MXAN_5031 Efflux transporter, HAE1 family, MFP subunit, Myxococcus xanthus [Q1D2D7]

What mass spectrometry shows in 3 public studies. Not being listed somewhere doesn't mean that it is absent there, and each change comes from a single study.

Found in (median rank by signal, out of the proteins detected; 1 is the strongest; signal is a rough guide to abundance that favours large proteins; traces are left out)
cultured cells	no. 720 of 4300 (3 studies, 620 to 1300)

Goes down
exponentially growing suspension cultures of Myxococcus xanthus DK1622 in CTT medium; ddiA deletion vs wild type: 1.5× (n=4)
exponentially growing suspension cultures of Myxococcus xanthus DK1622 in CTT medium; ddiA deletion vs wild type, both treated with mitomycin C for 5 h: 1.5× (n=4)